# ribosomal protein RPS25 (TGGT1_231140) in Toxoplasma gondii

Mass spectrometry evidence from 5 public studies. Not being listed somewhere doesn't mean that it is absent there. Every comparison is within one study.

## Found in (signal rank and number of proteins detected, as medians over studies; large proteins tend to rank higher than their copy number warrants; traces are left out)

- tachyzoites | rank 210 of 4400 (3 studies, 200 to 1200)
- cultured cells | rank 310 of 2600 (1 study)

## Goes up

- Toxoplasma gondii infection vs uninfected [cultured human cells]: quantified only in infected (n=6)

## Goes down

- iron depletion (deferoxamine) vs control [Toxoplasma gondii GT1 tachyzoites purified from infected human foreskin fibroblast cultures]: 1.5x (n=3)